## Citrate synthase (Os11g0538900), Oryza sativa

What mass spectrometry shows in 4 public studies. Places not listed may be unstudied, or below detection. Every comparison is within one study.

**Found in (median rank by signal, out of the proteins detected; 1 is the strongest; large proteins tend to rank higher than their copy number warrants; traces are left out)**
- cultured cells; #640 of 1900 (1 study)
- seed; #1900 of 6000 (1 study)
- leaf; #2200 of 7000 (2 studies, 1000 to 3400)
- seedling; #2700 of 4200 (1 study)

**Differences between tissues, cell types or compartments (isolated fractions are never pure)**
- seed vs leaf [Oryza sativa]: 2.1x higher (n=3)